# Proteins co-purifying with Avi-tagged ABCC4 from human HEK293 cells

ABCC4 (MRP4) is an ATP-binding cassette transporter that exports cyclic nucleotides such as cAMP and carries a C-terminal PDZ-binding motif. Avi-tagged ABCC4 was expressed in HEK293 cells lacking endogenous ABCC4, treated with the vehicle DMSO, and purified through its tag. The purifications were compared with the same pull-down from ABCC4-knockout cells carrying no tagged construct.

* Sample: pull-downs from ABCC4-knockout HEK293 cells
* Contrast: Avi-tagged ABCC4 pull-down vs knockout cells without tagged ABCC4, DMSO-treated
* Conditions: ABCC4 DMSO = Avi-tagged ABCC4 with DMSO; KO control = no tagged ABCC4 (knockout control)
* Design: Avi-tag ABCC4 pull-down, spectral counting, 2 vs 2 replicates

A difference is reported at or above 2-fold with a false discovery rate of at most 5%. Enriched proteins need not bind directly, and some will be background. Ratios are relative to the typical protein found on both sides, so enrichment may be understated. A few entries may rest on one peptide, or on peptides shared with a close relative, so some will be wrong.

Of 266 proteins compared, 2 were enriched.

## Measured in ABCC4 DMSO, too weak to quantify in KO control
* ABCC4 [2/2 replicates]
* ABCC1 [2/2 replicates]

Besides the bait, ABCC1 (MRP1), a transporter of the same subfamily, is clearly enriched. With two replicates per group and spectral counts, the test has limited power, so weaker partners may be missed.